**ANKFY1 – Ankyrin repeat and FYVE domain containing 1 in Chlorocebus sabaeus**

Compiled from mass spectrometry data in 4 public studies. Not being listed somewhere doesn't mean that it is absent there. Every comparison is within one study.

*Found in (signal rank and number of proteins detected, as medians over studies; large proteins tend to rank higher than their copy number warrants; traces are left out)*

Vero E6 cells (Chlorocebus sabaeus with Severe acute respiratory syndrome coronavirus 2) | rank 1200 of 4400 (3 studies, 1200 to 2200)
Vero E6 cells | rank 1500 of 5100 (2 studies, 1300 to 1700)
COS-7 cells | rank 2300 of 7900 (1 study)